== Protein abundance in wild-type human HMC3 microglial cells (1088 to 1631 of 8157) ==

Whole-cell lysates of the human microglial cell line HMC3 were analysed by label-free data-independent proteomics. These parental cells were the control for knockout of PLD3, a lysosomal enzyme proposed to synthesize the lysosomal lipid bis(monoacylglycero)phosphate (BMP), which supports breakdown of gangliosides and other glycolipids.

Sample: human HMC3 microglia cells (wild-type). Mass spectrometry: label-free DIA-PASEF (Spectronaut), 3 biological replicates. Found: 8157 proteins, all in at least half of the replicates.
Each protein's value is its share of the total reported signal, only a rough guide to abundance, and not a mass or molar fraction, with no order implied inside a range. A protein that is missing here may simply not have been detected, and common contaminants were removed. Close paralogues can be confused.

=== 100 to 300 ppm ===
PRRC2A (A0A1U9X977)
Actin-related protein 2/3 complex subunit 1A (A0A1W2PNV4)
SART3-RARG fusion protein (A0A9E8DG70)
Angio-associated migratory cell protein (AAMP)
Protein AAR2 homolog (AAR2)
L-aminoadipate-semialdehyde dehydrogenase-phosphopantetheinyl transferase (AASDHPPT)
Protein AATF (AATF)
ATP-binding cassette sub-family D member 3 (ABCD3)
ATP-binding cassette sub-family F member 2 (ABCF2)
Palmitoyl-protein thioesterase ABHD10, mitochondrial (ABHD10)
Acetyl-CoA carboxylase 1 (ACACA)
Complex I assembly factor ACAD9, mitochondrial (ACAD9)
Golgi resident protein GCP60 (ACBD3)
Apoptotic chromatin condensation inducer 1 (ACIN1)
Acyl-coenzyme A thioesterase 13 (ACOT13)
Cytosolic acyl coenzyme A thioester hydrolase (ACOT7)
Low molecular weight phosphotyrosine protein phosphatase (ACP1)
Double-stranded RNA-specific adenosine deaminase (ADAR)
Adipose-secreted signaling protein (ADISSP)
Proteasomal ubiquitin receptor ADRM1 (ADRM1)
Alkyldihydroxyacetonephosphate synthase, peroxisomal (AGPS)
Aminoacyl tRNA synthase complex-interacting multifunctional protein 2 (AIMP2)
Aflatoxin B1 aldehyde reductase member 2 (AKR7A2)
CD166 antigen (ALCAM)
Aldehyde dehydrogenase family 16 member A1 (ALDH16A1)
Aldehyde dehydrogenase, mitochondrial (ALDH2)
AMP deaminase 2 (AMPD2)
Acidic leucine-rich nuclear phosphoprotein 32 family member B (ANP32B)
Annexin A11 (ANXA11)
Annexin A7 (ANXA7)
AP-1 complex subunit gamma-1 (AP1G1)
AP-2 complex subunit alpha-2 (AP2A2)
AP-3 complex subunit beta-1 (AP3B1)
AP-3 complex subunit delta-1 (AP3D1)
Adipocyte plasma membrane-associated protein (APMAP)
DNA dC->dU-editing enzyme APOBEC-3B (APOBEC3B)
Arf-GAP with Rho-GAP domain, ANK repeat and PH domain-containing protein 1 (ARAP1)
Rho guanine nucleotide exchange factor 1 (ARHGEF1)
ADP-ribosylation factor-like protein 1 (ARL1)
Histone chaperone ASF1B (ASF1B)
Asparagine synthetase [glutamine-hydrolyzing] (ASNS)
Copper transport protein ATOX1 (ATOX1)
Sodium/potassium-transporting ATPase subunit beta-1 (ATP1B1)
Sodium/potassium-transporting ATPase subunit beta-3 (ATP1B3)
ATP synthase F(0) complex subunit e, mitochondrial (ATP5ME)
ATP synthase F(0) complex subunit g, mitochondrial (ATP5MG)
Beta-2-microglobulin (B2M)
COP9 signalosome complex subunit 6 (B2R514)
cDNA FLJ42130 fis, clone TESTI2014716, highly similar to G-rich sequence factor 1 (B3KW50)
RNA helicase (B4DIS6)
Glutathione peroxidase (B4DPY0)
Beta-hexosaminidase (B4DVA7)
cDNA FLJ58087, highly similar to Alpha-actinin-4 (B4E337)
BAG family molecular chaperone regulator 2 (BAG2)
Large proline-rich protein BAG6 (BAG6)
Apoptosis regulator BAX (BAX)
Tyrosine-protein kinase BAZ1B (BAZ1B)
Basal cell adhesion molecule (BCAM)
Branched-chain alpha-ketoacid dehydrogenase kinase (BCKDK)
Bcl-2-like protein 13 (BCL2L13)
Bcl-2-like protein 2 (BCL2L2)
Bleomycin hydrolase (BLMH)
Flavin reductase (NADPH) (BLVRB)
Ribosome biogenesis protein BMS1 homolog (BMS1)
Ribosome biogenesis protein BOP1 (BOP1)
Basigin (BSG)
Protein BUD31 homolog (BUD31)
Bystin (BYSL)
Calcium/calmodulin-dependent protein kinase type II subunit gamma (CAMK2G)
Macrophage-capping protein (CAPG)
Calpain-1 catalytic subunit (CAPN1)
Calpain-2 catalytic subunit (CAPN2)
Cystathionine beta-synthase (CBS)
Chromobox protein homolog 1 (CBX1)
Cell division cycle and apoptosis regulator protein 1 (CCAR1)
CD2-associated protein (CD2AP)
CD81 antigen (CD81)
Cyclin-dependent kinase 11B (CDK11B)
Cyclin-dependent kinase 4 (CDK4)
MICOS complex subunit MIC19 (CHCHD3)
Chromodomain-helicase-DNA-binding protein 4 (CHD4)
Chromodomain-helicase-DNA-binding protein 8 (CHD8)
Calcium homeostasis endoplasmic reticulum protein (CHERP)
Creatine kinase B-type (CKB)
Dual specificity protein kinase CLK4 (CLK4)
Methylosome subunit pICln (CLNS1A)
Mitochondrial disaggregase (CLPB)
ATP-dependent Clp protease proteolytic subunit, mitochondrial (CLPP)
ATP-dependent clpX-like chaperone, mitochondrial (CLPX)
Clathrin light chain A (CLTA)
Clathrin light chain B (CLTB)
Cytosolic non-specific dipeptidase (CNDP2)
CCR4-NOT transcription complex subunit 1 (CNOT1)
Cytochrome c oxidase assembly factor 4 homolog, mitochondrial (COA4)
Bifunctional coenzyme A synthase (COASY)
Collagen alpha-1(XVIII) chain (COL18A1)
COP9 signalosome complex subunit 5 (COPS5)
Coronin-1B (CORO1B)
Cytochrome c oxidase copper chaperone (COX17)
Cytochrome c oxidase subunit 5A, mitochondrial (COX5A)
Cytochrome c oxidase subunit 6B1 (COX6B1)
Copine-3 (CPNE3)
Oxygen-dependent coproporphyrinogen-III oxidase, mitochondrial (CPOX)
Serine/threonine-protein phosphatase CPPED1 (CPPED1)
Cleavage and polyadenylation specificity factor subunit 1 (CPSF1)
Cleavage and polyadenylation specificity factor subunit 6 (CPSF6)
Cleavage and polyadenylation specificity factor subunit 7 (CPSF7)
Adapter molecule crk (CRK)
Cartilage-associated protein (CRTAP)
Casein kinase I isoform alpha (CSNK1A1)
Casein kinase I isoform delta (CSNK1D)
Casein kinase II subunit alpha' (CSNK2A2)
Catenin alpha-1 (CTNNA1)
Beta-catenin-like protein 1 (CTNNBL1)
Cullin-4A (CUL4A)
NADH-cytochrome b5 reductase 3 (CYB5R3)
Cytochrome c1, heme protein, mitochondrial (CYC1)
Cytoplasmic FMR1-interacting protein 1 (CYFIP1)
Small ribosomal subunit protein mS29 (DAP3)
Aspartate--tRNA ligase, mitochondrial (DARS2)
Drebrin-like protein (DBNL)
Dynactin subunit 1 (DCTN1)
N(G),N(G)-dimethylarginine dimethylaminohydrolase 1 (DDAH1)
Putative hydrolase DDAH2 (DDAH2)
ATP-dependent RNA helicase DDX19B (DDX19B)
Probable ATP-dependent RNA helicase DDX47 (DDX47)
DNA fragmentation factor subunit alpha (DFFA)
Pre-mRNA-splicing factor ATP-dependent RNA helicase DHX16 (DHX16)
ATP-dependent RNA helicase DHX8 (DHX8)
Endoribonuclease Dicer (DICER1)
DnaJ homolog subfamily A member 1 (DNAJA1)
DnaJ homolog subfamily A member 2 (DNAJA2)
DnaJ homolog subfamily C member 7 (DNAJC7)
DnaJ homolog subfamily C member 8 (DNAJC8)
Dystonin (DST)
D-aminoacyl-tRNA deacylase 1 (DTD1)
Dual specificity protein phosphatase 3 (DUSP3)
Cytoplasmic dynein 1 intermediate chain 2 (DYNC1I2)
Cytoplasmic dynein 1 light intermediate chain 1 (DYNC1LI1)
Enoyl-CoA delta isomerase 2 (ECI2)
Proteasome adapter and scaffold protein ECM29 (ECPAS)
EEF1A protein (EEF1A)
Eukaryotic translation elongation factor 1 epsilon-1 (EEF1E1)
Eukaryotic translation initiation factor 1A, X-chromosomal (EIF1AX)
Eukaryotic translation initiation factor 3 subunit E (EIF3E)
Eukaryotic translation initiation factor 3 subunit G (EIF3G)
Eukaryotic translation initiation factor 3 subunit J (EIF3J)
Eukaryotic translation initiation factor 3 subunit K (EIF3K)
Eukaryotic translation initiation factor 4B (EIF4B)
Eukaryotic translation initiation factor 4E (EIF4E)
Zinc phosphodiesterase ELAC protein 2 (ELAC2)
ELAV-like protein 1 (ELAVL1)
Elongin-B (ELOB)
Elongin-C (ELOC)
Echinoderm microtubule-associated protein-like 4 (EML4)
Gamma-enolase (ENO2)
Endoplasmic reticulum aminopeptidase 2 (ERAP2)
Erlin-1 (ERLIN1)
Extended synaptotagmin-2 (ESYT2)
Exosome complex component CSL4 (EXOSC1)
Exosome complex component 10 (EXOSC10)
Exosome complex component RRP40 (EXOSC3)
Exosome complex component RRP42 (EXOSC7)
Exosome complex component RRP43 (EXOSC8)
Exosome complex component RRP45 (EXOSC9)
Acyl-CoA 6-desaturase (FADS2)
FAS-associated factor 1 (FAF1)
FAS-associated factor 2 (FAF2)
Protein NOXP20 (FAM114A1)
Protein FAM162A (FAM162A)
Fanconi anemia group I protein (FANCI)
Ubiquitin-like FUBI-ribosomal protein eS30 fusion protein (FAU)
rRNA 2'-O-methyltransferase fibrillarin (FBL)
F-box only protein 22 (FBXO22)
Squalene synthase (FDFT1)
Farnesyl pyrophosphate synthase (FDPS)
NADPH:adrenodoxin oxidoreductase, mitochondrial (FDXR)
Four and a half LIM domains protein 1 (FHL1)
FH1/FH2 domain-containing protein 1 (FHOD1)
Peptidyl-prolyl cis-trans isomerase FKBP2 (FKBP2)
Peptidyl-prolyl cis-trans isomerase FKBP3 (FKBP3)
Peptidyl-prolyl cis-trans isomerase FKBP8 (FKBP8)
cDNA FLJ56092, highly similar to Pentatricopeptide repeat protein 1 (G3V325)
Lysosomal alpha-glucosidase (GAA)
UDP-glucose 4-epimerase (GALE)
Glycine--tRNA ligase (GARS1)
GRIP and coiled-coil domain-containing protein 2 (GCC2)
Elongation factor G, mitochondrial (GFM1)
Ribosome-releasing factor 2, mitochondrial (GFM2)
Glucose-induced degradation protein 8 homolog (GID8)
GRB10-interacting GYF protein 2 (GIGYF2)
Glyoxalase domain-containing protein 4 (GLOD4)
Mannose-1-phosphate guanylyltransferase catalytic subunit beta (GMPPB)
Guanine nucleotide-binding protein G(i) subunit alpha-3 (GNAI3)
Guanine nucleotide-binding protein G(I)/G(S)/G(T) subunit beta-1 (GNB1)
Guanine nucleotide-binding protein G(I)/G(S)/G(T) subunit beta-2 (GNB2)
Guanine nucleotide-binding protein-like 3 (GNL3)
Glucosamine-6-phosphate deaminase 1 (GNPDA1)
N-acetylglucosamine-6-sulfatase (GNS)
Golgin subfamily A member 2 (GOLGA2)
Golgi phosphoprotein 3 (GOLPH3)
Glycerol-3-phosphate dehydrogenase, mitochondrial (GPD2)
G-patch domain and KOW motifs-containing protein (GPKOW)
Growth factor receptor-bound protein 2 (GRB2)
Glyoxylate reductase/hydroxypyruvate reductase (GRHPR)
Glutamate-rich WD repeat-containing protein 1 (GRWD1)
Gelsolin (GSN)
Glutathione reductase, mitochondrial (GSR)
Glutathione S-transferase kappa 1 (GSTK1)
GTF2I-BRAF fusion protein (GTF2I)
General transcription factor 3C polypeptide 1 (GTF3C1)
General transcription factor 3C polypeptide 4 (GTF3C4)
GTP-binding protein 4 (GTPBP4)
Histone H1.10 (H1-10)
HBS1-like protein (HBS1L)
Holocytochrome c-type synthase (HCCS)
Histone deacetylase 1 (HDAC1)
Histone deacetylase 2 (HDAC2)
HEAT repeat-containing protein 3 (HEATR3)
Heme-binding protein 1 (HEBP1)
Sorbitol dehydrogenase (HEL-S-95n)
Lymphoid-specific helicase (HELLS)
3-hydroxyisobutyrate dehydrogenase, mitochondrial (HIBADH)
3-hydroxyisobutyryl-CoA hydrolase, mitochondrial (HIBCH)
HLA class I histocompatibility antigen, A alpha chain (HLA-A)
High mobility group protein B3 (HMGB3)
Heterogeneous nuclear ribonucleoprotein H2 (HNRNPH2)
Heat shock factor-binding protein 1 (HSBP1)
10 kDa heat shock protein, mitochondrial (HSPE1)
Isoleucine--tRNA ligase, mitochondrial (IARS2)
Insulin-degrading enzyme (IDE)
Isocitrate dehydrogenase [NAD] subunit alpha, mitochondrial (IDH3A)
Isocitrate dehydrogenase [NAD] subunit beta, mitochondrial (IDH3B)
Inhibitor of nuclear factor kappa-B kinase-interacting protein (IKBIP)
Scaffold protein ILK (ILK)
Integrin-linked kinase-associated serine/threonine phosphatase 2C (ILKAP)
U3 small nucleolar ribonucleoprotein protein IMP3 (IMP3)
Alpha-internexin (INA)
Ubiquitin-like protein ISG15 (ISG15)
E3 ubiquitin-protein ligase Itchy homolog (ITCH)
ITGAV protein (ITGAV)
Bifunctional arginine demethylase and lysyl-hydroxylase JMJD6 (JMJD6)
KIAA1033 protein (KIAA1033)
Kinesin-like protein KIF23 (KIF23)
Kinetochore-associated protein 1 (KNTC1)
Importin subunit alpha-3 (KPNA4)
KRR1 small subunit processome component homolog (KRR1)
Neural cell adhesion molecule L1 (L1CAM)
Laminin subunit beta-1 (LAMB1)
Mitochondrial proton/calcium exchanger protein (LETM1)
Legumain (LGMN)
DNA ligase 1 (LIG1)
Lethal(2) giant larvae protein homolog 1 (LLGL1)
Protein LSM12 (LSM12)
Leukotriene A-4 hydrolase (LTA4H)
Putative RNA-binding protein Luc7-like 1 (LUC7L)
Cell growth-regulating nucleolar protein (LYAR)
Microtubule actin crosslinking factor 1 (MACF1)
Mitotic spindle assembly checkpoint protein MAD2A (MAD2L1)
m-AAA protease-interacting protein 1, mitochondrial (MAIP1)
Protein MAK16 homolog (MAK16)
Mesencephalic astrocyte-derived neurotrophic factor (MANF)
MAP7 domain-containing protein 1 (MAP7D1)
Mitogen-activated protein kinase 1 (MAPK1)
Mitochondrial antiviral-signaling protein (MAVS)
Methyl-CpG-binding domain protein 3 (MBD3)
Muscleblind-like protein 1 (MBNL1)
Malonyl-CoA-acyl carrier protein transacylase, mitochondrial (MCAT)
Methionine aminopeptidase 1 (METAP1)
Mannose-P-dolichol utilization defect 1 isoform 1 (MPDU1)
Large ribosomal subunit protein uL1m (MRPL1)
Large ribosomal subunit protein uL10m (MRPL10)
Large ribosomal subunit protein bL28m (MRPL28)
Large ribosomal subunit protein mL46 (MRPL46)
Large ribosomal subunit protein mL49 (MRPL49)
Large ribosomal subunit protein bL9m (MRPL9)
Small ribosomal subunit protein mS22 (MRPS22)
Small ribosomal subunit protein uS5m (MRPS5)
Small ribosomal subunit protein uS7m (MRPS7)
Small ribosomal subunit protein uS9m (MRPS9)
Metastasis-associated protein MTA1 (MTA1)
Mitochondrial carrier homolog 2 (MTCH2)
formate--tetrahydrofolate ligase (MTHFD1L)
5-formyltetrahydrofolate cyclo-ligase (MTHFS)
Metaxin-2 (MTX2)
Myosin light chain kinase, smooth muscle (MYLK)
Unconventional myosin-Ie (MYO1E)
N-alpha-acetyltransferase 40 (NAA40)
N-acetyl-D-glucosamine kinase (NAGK)
Alpha-soluble NSF attachment protein (NAPA)
Condensin complex subunit 2 (NCAPH)
Neutral cholesterol ester hydrolase 1 (NCEH1)
Nck-associated protein 1 (NCKAP1)
Protein NDRG3 (NDRG3)
NADH dehydrogenase [ubiquinone] 1 alpha subcomplex subunit 5 (NDUFA5)
NADH dehydrogenase [ubiquinone] 1 beta subcomplex subunit 10 (NDUFB10)
NADH dehydrogenase [ubiquinone] 1 beta subcomplex subunit 11, mitochondrial (NDUFB11)
Negative elongation factor B (NELFB)
Negative elongation factor C/D (NELFCD)
NFU1 iron-sulfur cluster scaffold homolog, mitochondrial (NFU1)
NHL repeat-containing protein 2 (NHLRC2)
H/ACA ribonucleoprotein complex subunit 2 (NHP2)
Protein Niban 1 (NIBAN1)
MKI67 FHA domain-interacting nucleolar phosphoprotein (NIFK)
Protein NipSnap homolog 1 (NIPSNAP1)
Omega-amidase NIT2 (NIT2)
Nucleolar complex protein 3 homolog (NOC3L)
Polynucleotide 5'-hydroxyl-kinase NOL9 (NOL9)
BOS complex subunit NOMO2 (NOMO2)
Nitric oxide synthase-interacting protein (NOSIP)
NPC intracellular cholesterol transporter 2 (NPC2)
Nuclear protein localization protein 4 homolog (NPLOC4)
NAD(P)H dehydrogenase [quinone] 1 (NQO1)
Nuclear receptor subfamily 2 group C member 2 (NR2C2)
Sterol-4-alpha-carboxylate 3-dehydrogenase, decarboxylating (NSDHL)
N-terminal Xaa-Pro-Lys N-methyltransferase 1 (NTMT1)
Nucleobindin-2 (NUCB2)
NudC domain-containing protein 1 (NUDCD1)
ADP-sugar pyrophosphatase (NUDT5)
Nucleoporin NUP188 (NUP188)
Nucleoporin NUP35 (NUP35)
Nucleoporin p58/p45 (NUP58)
Nuclear transport factor 2 (NUTF2)
Nuclear RNA export factor 1 (NXF1)
Prolyl 3-hydroxylase OGFOD1 (OGFOD1)
Oxysterol-binding protein 1 (OSBP)
Osteoclast-stimulating factor 1 (OSTF1)
procollagen-proline 4-dioxygenase (P4HA2)
Protein kinase C and casein kinase substrate in neurons protein 2 (PACSIN2)
Poly(A) polymerase alpha (PAPOLA)
Paired box protein Pax-8 (PAX8)
Pyruvate dehydrogenase E1 component subunit alpha, somatic form, mitochondrial (PDHA1)
PDZ and LIM domain 5, isoform CRA_c (PDLIM5)
Sister chromatid cohesion protein PDS5 homolog A (PDS5A)
Pyridoxal-dependent decarboxylase domain-containing protein 1 (PDXDC1)
Astrocytic phosphoprotein PEA-15 (PEA15)
Pescadillo homolog (PES1)
Prefoldin subunit 6 (PFDN6)
ATP-dependent 6-phosphofructokinase, muscle type (PFKM)
Phosphoglucomutase-1 (PGM1)
Phosphopentomutase (PGM2)
Phosphoacetylglucosamine mutase (PGM3)
PHD finger-like domain-containing protein 5A (PHF5A)
Phospholipase A-2-activating protein (PLAA)
1-phosphatidylinositol 4,5-bisphosphate phosphodiesterase beta-4 (PLCB4)
1-phosphatidylinositol 4,5-bisphosphate phosphodiesterase gamma-1 (PLCG1)
Pyridoxal phosphate homeostasis protein (PLPBP)
Plastin-3 (PLS3)
Phosphomannomutase 2 (PMM2)
Mitochondrial-processing peptidase subunit alpha (PMPCA)
Mitochondrial-processing peptidase subunit beta (PMPCB)
Protein O-glucosyltransferase 3 (POGLUT3)
DNA polymerase alpha subunit B (POLA2)
Polymerase delta-interacting protein 2 (POLDIP2)
Polymerase delta-interacting protein 3 (POLDIP3)
DNA-directed RNA polymerase II subunit RPB1 (POLR2A)
DNA-directed RNA polymerase II subunit RPB2 (POLR2B)
DNA-directed RNA polymerase, mitochondrial (POLRMT)
POTE ankyrin domain family member F (POTEF)
Inorganic pyrophosphatase 2, mitochondrial (PPA2)
Peptidyl-prolyl cis-trans isomerase G (PPIG)
Serine/threonine-protein phosphatase PP1-beta catalytic subunit (PPP1CB)
Protein phosphatase 1 regulatory subunit 12A (PPP1R12A)
Protein phosphatase 1 regulatory subunit 14B (PPP1R14B)
Protein phosphatase 1 regulatory subunit 7 (PPP1R7)
Serine/threonine-protein phosphatase 2A 65 kDa regulatory subunit A beta isoform (PPP2R1B)
Serine/threonine-protein phosphatase 2A 55 kDa regulatory subunit B alpha isoform (PPP2R2A)
Serine/threonine-protein phosphatase 2A 56 kDa regulatory subunit delta isoform (PPP2R5D)
Serine/threonine-protein phosphatase 2B catalytic subunit beta isoform (PPP3CB)
Serine/threonine-protein phosphatase 6 regulatory subunit 3 (PPP6R3)
Peptidylprolyl isomerase domain and WD repeat-containing protein 1 (PPWD1)
Peroxiredoxin-4 (PRDX4)
DNA primase small subunit (PRIM1)
DNA primase large subunit (PRIM2)
cAMP-dependent protein kinase catalytic subunit alpha (PRKACA)
cAMP-dependent protein kinase type II-alpha regulatory subunit (PRKAR2A)
Interferon-inducible double-stranded RNA-dependent protein kinase activator A (PRKRA)
U4/U6 small nuclear ribonucleoprotein Prp31 (PRPF31)
U4/U6 small nuclear ribonucleoprotein Prp4 (PRPF4)
Pre-mRNA-processing factor 6 (PRPF6)
Protein PRRC2C (PRRC2C)
Proteasome subunit alpha type-3 (PSMA3)
Proteasome subunit beta type-2 (PSMB2)
26S proteasome non-ATPase regulatory subunit 5 (PSMD5)
26S proteasome non-ATPase regulatory subunit 9 (PSMD9)
Proteasome assembly chaperone 1 (PSMG1)
Focal adhesion kinase 1 (PTK2)
Serine/threonine-protein phosphatase 2A activator (PTPA)
Peptidyl-tRNA hydrolase 2, mitochondrial (PTRH2)
Pumilio homolog 3 (PUM3)
Paxillin (PXN)
Pyrroline-5-carboxylate reductase 2 (PYCR2)
Partner of Y14 and mago (PYM1)
Ras-related protein Rab-8B (RAB8B)
Ras-related C3 botulinum toxin substrate 1 (RAC1)
Rac GTPase-activating protein 1 (RACGAP1)
mRNA export factor RAE1 (RAE1)
Ankycorbin (RAI14)
RNA-binding protein Raly (RALY)
RNA-binding protein 10 (RBM10)
RNA-binding protein 12 (RBM12)
RNA-binding protein 8A (RBM8A)
ATP-dependent DNA helicase Q1 (RECQL)
Protein RER1 (RER1)
Replication factor C subunit 2 (RFC2)
Replication factor C subunit 3 (RFC3)
Replication factor C subunit 4 (RFC4)
Telomere-associated protein RIF1 (RIF1)
E3 ubiquitin-protein ligase RNF114 (RNF114)
Aminopeptidase B (RNPEP)
RNA-binding protein RO60 (RO60)
Large ribosomal subunit protein eL33 (RPL35A)
Large ribosomal subunit protein eL36 (RPL36)
Large ribosomal subunit protein eL38 (RPL38)
Ribonuclease P protein subunit p40 (RPP40)
Small ribosomal subunit protein eS10 (RPS10)
Small ribosomal subunit protein eS21 (RPS21)
Ribosomal protein S6 kinase alpha-1 (RPS6KA1)
Ribosomal protein S6 kinase alpha-3 (RPS6KA3)
Ribosomal RNA processing protein 1 homolog A (RRP1)
Ribosomal RNA processing protein 1 homolog B (RRP1B)
Remodeling and spacing factor 1 (RSF1)
RNA-splicing ligase RtcB homolog (RTCB)
Reticulon-4 (RTN4)
Protein S100-A10 (S100A10)
Protein SAAL1 (SAAL1)
SUMO-activating enzyme subunit 1 (SAE1)
Deoxynucleoside triphosphate triphosphohydrolase SAMHD1 (SAMHD1)
Histone deacetylase complex subunit SAP18 (SAP18)
U4/U6.U5 tri-snRNP-associated protein 1 (SART1)
SR-related and CTD-associated factor 4 (SCAF4)
Protein scribble homolog (SCRIB)
Syndecan-1 (SDC1)
Succinate dehydrogenase [ubiquinone] iron-sulfur subunit, mitochondrial (SDHB)
Protein SEC13 homolog (SEC13)
Protein transport protein Sec23B (SEC23B)
SEC23-interacting protein (SEC23IP)
Protein transport protein Sec24A (SEC24A)
Sentrin-specific protease 3 (SENP3)
Septin-6 (SEPTIN6)
Actin-histidine N-methyltransferase (SETD3)
Splicing factor 3A subunit 2 (SF3A2)
Endophilin-A2 (SH3GL1)
Serine hydroxymethyltransferase, cytosolic (SHMT1)
Nucleotide exchange factor SIL1 (SIL1)
Paired amphipathic helix protein Sin3a (SIN3A)
Tricarboxylate transport protein, mitochondrial (SLC25A1)
Mitochondrial 2-oxoglutarate/malate carrier protein (SLC25A11)
SWI/SNF-related matrix-associated actin-dependent regulator of chromatin subfamily A member 4 (SMARCA4)
Structural maintenance of chromosomes protein 1A (SMC1A)
Structural maintenance of chromosomes protein 2 (SMC2)
Synaptosomal-associated protein 23 (SNAP23)
U1 small nuclear ribonucleoprotein A (SNRPA)
Small nuclear ribonucleoprotein-associated proteins B and B' (SNRPB/SNRPN)
Small nuclear ribonucleoprotein Sm D3 (SNRPD3)
Sorting nexin-2 (SNX2)
Sorting nexin-5 (SNX5)
Cytospin-A (SPECC1L)
Sulfide:quinone oxidoreductase, mitochondrial (SQOR)
Signal recognition particle 19 kDa protein (SRP19)
SRSF protein kinase 1 (SRPK1)
Signal recognition particle receptor subunit beta (SRPRB)
Serine/arginine-rich splicing factor 4 (SRSF4)
Single-stranded DNA-binding protein, mitochondrial (SSBP1)
Translocon-associated protein subunit alpha (SSR1)
Cohesin subunit SA-2 (STAG2)
Signal transducer and activator of transcription 3 (STAT3)
Serine/threonine-protein kinase 4 (STK4)
Dolichyl-diphosphooligosaccharide--protein glycosyltransferase subunit STT3A (STT3A)
Syntaxin-5 (STX5)
Succinate--CoA ligase (SUCLA2)
Inactive C-alpha-formylglycine-generating enzyme 2 (SUMF2)
Small ubiquitin-related modifier (SUMO6)
Transcription elongation factor SPT6 (SUPT6H)
Switch-associated protein 70 (SWAP70)
Nesprin-2 (SYNE2)
Translational activator of cytochrome c oxidase 1 (TACO1)
Tax1-binding protein 3 (TAX1BP3)
TBC1 domain family member 15 (TBC1D15)
Tubulin-folding cofactor B (TBCB)
Transducin beta-like protein 3 (TBL3)
Protein-glutamine gamma-glutamyltransferase 2 (TGM2)
THO complex subunit 3 (THOC3)
Thyroid hormone receptor-associated protein 3 (THRAP3)
THUMP domain-containing protein 1 (THUMPD1)
Tight junction protein 1 (TJP1)
Transmembrane 9 superfamily member 2 (TM9SF2)
Transmembrane emp24 domain-containing protein 10 (TMED10)
Transmembrane emp24 domain-containing protein 9 (TMED9)
Transmembrane protein 214 (TMEM214)
Transmembrane protein 263 (TMEM263)
Tenascin (TNC)
182 kDa tankyrase-1-binding protein (TNKS1BP1)
Target of Myb1 membrane trafficking protein (TOM1)
Mitochondrial import receptor subunit TOM70 (TOMM70)
Tropomyosin beta chain (TPM2)
Tripeptidyl-peptidase 2 (TPP2)
E3 ubiquitin/ISG15 ligase TRIM25 (TRIM25)
Pachytene checkpoint protein 2 homolog (TRIP13)
Thyroid receptor-interacting protein 6 (TRIP6)
tRNA (adenine(58)-N(1))-methyltransferase non-catalytic subunit TRM6 (TRMT6)
tRNA (adenine(58)-N(1))-methyltransferase catalytic subunit TRMT61A (TRMT61A)
Translin (TSN)
Tetratricopeptide repeat protein 1 (TTC1)
Gamma-tubulin complex component 2 (TUBGCP2)
Thioredoxin, mitochondrial (TXN2)
Thymidylate synthase (TYMS)
U2 snRNP-associated SURP motif-containing protein (U2SURP)
SUMO-activating enzyme subunit 2 (UBA2)
NEDD8-activating enzyme E1 catalytic subunit (UBA3)
Ubiquitin-associated protein 2-like (UBAP2L)
NEDD8-conjugating enzyme Ubc12 (UBE2M)
Ubiquitin-conjugating enzyme E2 Z (UBE2Z)
E3 ubiquitin-protein ligase UBR4 (UBR4)
UBX domain-containing protein 1 (UBXN1)
Ubiquitin carboxyl-terminal hydrolase isozyme L3 (UCHL3)
Ubiquitin carboxyl-terminal hydrolase (UCHL5)
Ubiquitin-fold modifier 1 (UFM1)
UDP-glucose 6-dehydrogenase (UGDH)
UTP--glucose-1-phosphate uridylyltransferase (UGP2)
Protein unc-45 homolog A (UNC45A)
Regulator of nonsense transcripts 1 (UPF1)
Cytochrome b-c1 complex subunit 7 (UQCRB)
Cytochrome b-c1 complex subunit 1, mitochondrial (UQCRC1)
Ubiquitin carboxyl-terminal hydrolase 10 (USP10)
Ubiquitin carboxyl-terminal hydrolase 7 (USP7)
U3 small nucleolar RNA-associated protein 15 homolog (UTP15)
U3 small nucleolar RNA-associated protein 4 homolog (UTP4)
Vasodilator-stimulated phosphoprotein (VASP)
Prefoldin subunit 3 (VBP1)
Vitamin K epoxide reductase complex subunit 1 (VKORC1)
Vacuolar protein sorting-associated protein 29 (VPS29)
WD repeat-containing protein 18 (WDR18)
WD repeat-containing protein 3 (WDR3)
WD repeat-containing protein 36 (WDR36)
WD repeat-containing protein 43 (WDR43)
WD repeat-containing protein 5 (WDR5)
WD repeat-containing protein 75 (WDR75)
YTH domain-containing family protein 2 (YTHDF2)
Zinc finger CCCH domain-containing protein 14 (ZC3H14)
Zinc finger RNA-binding protein (ZFR)
Zinc finger protein 185 (ZNF185)
DBIRD complex subunit ZNF326 (ZNF326)
Zinc finger protein 354A (ZNF354A)